syrB – Syringomycin biosynthesis enzyme 2 in Pseudomonas putida

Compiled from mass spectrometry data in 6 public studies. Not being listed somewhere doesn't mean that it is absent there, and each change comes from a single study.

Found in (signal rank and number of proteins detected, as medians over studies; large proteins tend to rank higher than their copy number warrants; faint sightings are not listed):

  cultured cells — no. 590 of 2100 (6 studies, 130 to 1000)

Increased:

  CRISPRi PP_0368+PP_0751+PP_4189 vs control strain, in Pseudomonas putida KT2440 CRISPRi strains engineered for isoprenol production: quantified only in 0368+0751+4189 (n=3)
  CRISPRi PP_0368+PP_0812+PP_0813+PP_0815 vs control strain, in Pseudomonas putida KT2440 CRISPRi strains engineered for isoprenol production: quantified only in 0368+0812+0813+0815 (n=3)
  CRISPRi PP_0751+PP_0815+PP_4189 vs control strain, in Pseudomonas putida KT2440 CRISPRi strains engineered for isoprenol production: quantified only in 0751+0815+4189 (n=3)
  CRISPRi PP_0812+PP_0813+PP_1317 vs control strain, in Pseudomonas putida KT2440 CRISPRi strains engineered for isoprenol production: quantified only in 0812+0813+1317 (n=3); this study has 4 more such comparisons
  0.5 uM PQQ vs DMSO, start-phase culture, in Pseudomonas putida KT2440 cells: 2.9-fold (n=4)
  50 uM PQQ vs DMSO, start-phase culture, in Pseudomonas putida KT2440 cells: 3.1-fold (n=4)

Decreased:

  L-malate added to D-alanine vs D-alanine alone, in engineered Pseudomonas putida KT2440 strain grown in M9 minimal medium: 19-fold (n=3)
  p-coumarate added to D-alanine and L-malate vs D-alanine and L-malate alone, in engineered Pseudomonas putida KT2440 strain grown in M9 minimal medium: quantified only in alanine + malate (n=3)
  acetate vs glucose as sole carbon source, in rhamnolipid-producing Pseudomonas putida JAG1 (KT2440 derivative) cells grown in M9 mineral medium: 64-fold (n=5)